## Arabinogalactan versus glucose as carbon source in Maribacter sp. MAR_2009_72

Maribacter sp. MAR_2009_72, a marine flavobacterium, was grown on casamino acids with either larch arabinogalactan or glucose added. Arabinogalactan is a branched plant polysaccharide with a galactose backbone and arabinose side chains. Bacteroidetes break such polymers down with glycoside hydrolases and SusC/SusD transporters encoded in polysaccharide utilization loci.

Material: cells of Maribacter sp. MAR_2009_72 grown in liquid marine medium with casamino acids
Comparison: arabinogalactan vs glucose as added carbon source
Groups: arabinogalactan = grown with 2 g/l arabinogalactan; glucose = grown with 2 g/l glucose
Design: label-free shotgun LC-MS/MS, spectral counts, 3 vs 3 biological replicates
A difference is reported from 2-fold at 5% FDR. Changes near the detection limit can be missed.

Of 2433 proteins tested, 52 were higher and 62 lower in “arabinogalactan” than in “glucose”.

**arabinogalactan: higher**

| gene or accession | name | fold |
| --- | --- | --- |
| WP_144800792.1 | ThuA domain-containing protein | 22× |
| WP_144804436.1 | Glu/Leu/Phe/Val dehydrogenase | 20× |
| WP_144804022.1 | TonB-dependent receptor | 18× |
| WP_144804019.1 | RagB/SusD family nutrient uptake outer membrane protein | 18× |
| WP_144804958.1 | aldehyde dehydrogenase | 16× |
| WP_144804265.1 | TonB-dependent receptor | 14× |
| WP_144805171.1 | gliding motility-associated C-terminal domain-containing protein | 14× |
| WP_144804441.1 | GreA/GreB family elongation factor | 14× |
| WP_144804263.1 | RagB/SusD family nutrient uptake outer membrane protein | 14× |
| WP_144804434.1 | universal stress protein | 12× |
| WP_144805699.1 | TonB-dependent receptor | 11× |
| WP_144805030.1 | family 43 glycosylhydrolase | 9.6× |
| WP_144802194.1 | fumarylacetoacetase | 9.2× |
| WP_144804135.1 | serine hydrolase | 8.9× |
| WP_144805315.1 | carboxypeptidase-like regulatory domain-containing protein | 7.9× |
| WP_144805173.1 | type IX secretion system membrane protein PorP/SprF | 6.3× |
| WP_144805032.1 | alpha-N-arabinofuranosidase | 6.3× |
| WP_144803890.1 | DUF3732 domain-containing protein | 5.5× |
| WP_144800589.1 | TolB family protein | 5.1× |
| WP_144800332.1 | aminotransferase class I/II-fold pyridoxal phosphate-dependent enzyme | 5.1× |
| WP_089259895.1 | GMC family oxidoreductase | 5× |
| WP_144805685.1 | OmpA family protein | 4.8× |
| WP_144801238.1 | TonB-dependent receptor | 4.8× |
| WP_144805038.1 | L-arabinose isomerase | 4.1× |
| WP_144802871.1 | phosphoenolpyruvate carboxykinase (ATP) | 4× |
| WP_144803183.1 | glycerol kinase GlpK | 3.9× |
| WP_186435549.1 | serine hydrolase | 3.8× |
| WP_144800358.1 | FIST C-terminal domain-containing protein | 3.8× |
| WP_144800746.1 | long-chain fatty acid--CoA ligase | 3.7× |
| WP_144803929.1 | dienelactone hydrolase family protein | 3.6× |
| WP_144805526.1 | RagB/SusD family nutrient uptake outer membrane protein | 3.4× |
| WP_144800190.1 | TonB-dependent receptor | 3.3× |
| WP_144800748.1 | acetyl-CoA C-acyltransferase | 3.1× |
| WP_144802277.1 | AIPR family protein | 3× |
| WP_089262694.1 | DUF4136 domain-containing protein | 3× |
| WP_144803134.1 | TonB-dependent receptor | 2.9× |
| WP_144801054.1 | xylose isomerase | 2.7× |
| WP_089260086.1 | acyl-CoA dehydrogenase family protein | 2.7× |
| WP_144800864.1 | DUF4981 domain-containing protein | 2.7× |
| WP_144805344.1 | PAS domain-containing sensor histidine kinase | 2.7× |
| WP_144803046.1 | TonB-dependent receptor | 2.6× |
| WP_144800747.1 | 3-hydroxyacyl-CoA dehydrogenase/enoyl-CoA hydratase family protein | 2.4× |
| WP_144803180.1 | glycerol-3-phosphate dehydrogenase/oxidase | 2.3× |

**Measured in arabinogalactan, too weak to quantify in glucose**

| id | protein | replicates detected |
| --- | --- | --- |
| WP_144801006.1 | VWA domain-containing protein | 3/3 |
| WP_144805523.1 | RagB/SusD family nutrient uptake outer membrane protein | 3/3 |
| WP_144805681.1 | SusC/RagA family TonB-linked outer membrane protein | 3/3 |
| WP_144800791.1 | sugar phosphate isomerase/epimerase | 3/3 |
| WP_144805541.1 | TonB-dependent receptor | 3/3 |
| WP_144803346.1 | TonB-dependent receptor | 3/3 |
| WP_144805034.1 | ribulokinase | 3/3 |
| WP_144804255.1 | Gfo/Idh/MocA family oxidoreductase | 3/3 |
| WP_144800839.1 | gluconate 2-dehydrogenase subunit 3 family protein | 3/3 |

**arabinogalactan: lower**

| gene or accession | name | fold |
| --- | --- | --- |
| WP_144800258.1 | circularly permuted type 2 ATP-grasp protein | 40× |
| WP_144803960.1 | ribonucleoside-diphosphate reductase subunit alpha | 34× |
| WP_144805586.1 |  | 31× |
| WP_144804371.1 | TonB-dependent receptor | 29× |
| WP_144800425.1 | hypothetical protein | 22× |
| WP_144803275.1 | TolC family protein | 18× |
| WP_144803269.1 | efflux RND transporter periplasmic adaptor subunit | 18× |
| WP_089259673.1 | P-II family nitrogen regulator | 16× |
| WP_144800877.1 | cytochrome-c oxidase, cbb3-type subunit I | 13× |
| WP_144805623.1 | TonB-dependent receptor | 13× |
| WP_144804273.1 | orotidine 5'-phosphate decarboxylase | 12× |
| WP_144801367.1 | PQQ-dependent sugar dehydrogenase | 11× |
| WP_144801826.1 | TolC family protein | 10× |
| WP_144802068.1 | glutamate synthase large subunit | 9.6× |
| WP_144800309.1 | protein-tyrosine-phosphatase | 9.4× |
| WP_144805619.1 | hypothetical protein | 8.6× |
| WP_186435588.1 | DUF11 domain-containing protein | 8.5× |
| WP_089262491.1 | sulfate adenylyltransferase subunit CysD | 8.1× |
| WP_144804369.1 | aminotransferase class I/II-fold pyridoxal phosphate-dependent enzyme | 8× |
| WP_144802844.1 | TonB-dependent receptor | 7.9× |
| WP_144804878.1 | PHP domain-containing protein | 7.4× |
| WP_144801903.1 | DUF3857 domain-containing transglutaminase family protein | 7.4× |
| WP_089261976.1 | ribonucleotide-diphosphate reductase subunit beta | 7.2× |
| WP_089259656.1 | glutamine synthetase beta-grasp domain-containing protein | 6.6× |
| WP_089261974.1 | ribonucleoside-diphosphate reductase subunit alpha | 6.5× |
| WP_144800879.1 | c-type cytochrome | 5.3× |
| WP_089262320.1 | cell division protein FtsZ | 5.2× |
| WP_144802800.1 | amidase | 5× |
| WP_144802071.1 | glutamate synthase subunit beta | 4.8× |
| WP_089262424.1 | phosphoadenosine phosphosulfate reductase familyprotein | 4.4× |
| WP_144801949.1 | 50S ribosome-binding GTPase | 3.9× |
| WP_144803589.1 | peptidase M14 | 3.6× |
| WP_144801086.1 | CusA/CzcA family heavy metal efflux RND transporter | 3.1× |
| WP_144804941.1 | DNA topoisomerase (ATP-hydrolyzing) subunit B | 3.1× |
| WP_144804606.1 | trigger factor | 3.1× |
| WP_089258645.1 | ribonucleotide-diphosphate reductase subunit beta | 3.1× |
| WP_089260901.1 | adenosylhomocysteinase | 2.9× |
| WP_144800743.1 | amidohydrolase | 2.9× |
| WP_144804897.1 | glucosidase | 2.8× |
| WP_144800259.1 | zinc-dependent metalloprotease | 2.4× |
| WP_144801494.1 | molecular chaperone HtpG | 2.4× |
| WP_144804793.1 | RagB/SusD family nutrient uptake outer membrane protein | 2.3× |
| WP_089258514.1 | M20/M25/M40 family metallo-hydrolase | 2.2× |
| WP_144801597.1 | M20/M25/M40 family metallo-hydrolase | 2.2× |
| WP_144804791.1 | TonB-dependent receptor | 2.2× |
| WP_144800751.1 | glycoside hydrolase family 15 protein | 2× |
| WP_144800953.1 | TldD/PmbA family protein | 2× |

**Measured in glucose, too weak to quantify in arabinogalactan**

| gene or accession | protein | replicates detected |
| --- | --- | --- |
| WP_144805103.1 | porin | 3/3 |
| WP_144805587.1 | alkaline phosphatase family protein | 3/3 |
| WP_144803272.1 | efflux RND transporter permease subunit | 3/3 |
| WP_144800257.1 | alpha-E domain-containing protein | 3/3 |
| WP_144800230.1 | polysaccharide biosynthesis protein | 3/3 |
| WP_144805478.1 | alkaline phosphatase family protein | 3/3 |
| WP_089260867.1 | alanine dehydrogenase | 3/3 |
| WP_089259127.1 | Lrp/AsnC ligand binding domain-containing protein | 3/3 |
| WP_144805550.1 | DJ-1/PfpI family protein | 3/3 |
| WP_144805679.1 | alpha/beta hydrolase | 3/3 |
| WP_144800617.1 | UDP-2,3-diacylglucosamine diphosphatase | 3/3 |
| WP_144800426.1 | cytochrome-c peroxidase | 3/3 |
| WP_144800643.1 | transaldolase | 3/3 |
| WP_144805536.1 | transglutaminase family protein | 3/3 |
| WP_144801875.1 | DNA primase | 3/3 |

Several SusC/SusD transporter pairs and TonB-dependent receptors rise with arabinogalactan, together with a GH43 hydrolase, an alpha-N-arabinofuranosidase, L-arabinose isomerase and ribulokinase, in line with arabinose side chains being released and catabolised. On the glucose side, nitrogen-assimilation proteins (P-II regulator, glutamine and glutamate synthases), ribonucleotide reductase and FtsZ are higher, which may partly reflect differences in growth rate rather than specific sugar responses.